SAOUHSC_00713 – Glyco_trans_2-like domain-containing protein in Staphylococcus aureus [Q2G2T7]

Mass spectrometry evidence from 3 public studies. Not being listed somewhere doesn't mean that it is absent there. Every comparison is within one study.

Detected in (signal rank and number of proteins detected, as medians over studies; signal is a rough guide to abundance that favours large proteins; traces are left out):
• cultured cells: no. 900 of 1500 (2 studies, 850 to 960)

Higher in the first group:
• A549 cell infection environment vs TSB medium — ciprofloxacin-resistant Staphylococcus aureus (strain NCTC 8325 background) — 2.3× (n=3)
• ciprofloxacin-resistant vs ciprofloxacin-sensitive strain, both in TSB medium — ciprofloxacin-resistant Staphylococcus aureus (strain NCTC 8325 background) vs ciprofloxacin-sensitive Staphylococcus aureus (strain NCTC 8325 background) — 4.6× (n=3)
• monensin-resistant mutant 3 vs susceptible parent strain — Staphylococcus aureus USA300 JE2 strains grown in Mueller-Hinton broth — 1.3× (n=2)

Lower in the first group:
• monensin-resistant mutant 2 vs susceptible parent strain — Staphylococcus aureus USA300 JE2 strains grown in Mueller-Hinton broth — 2.5× (n=2)
• monensin-resistant mutant 4 vs susceptible parent strain — Staphylococcus aureus USA300 JE2 strains grown in Mueller-Hinton broth — 2.7× (n=2)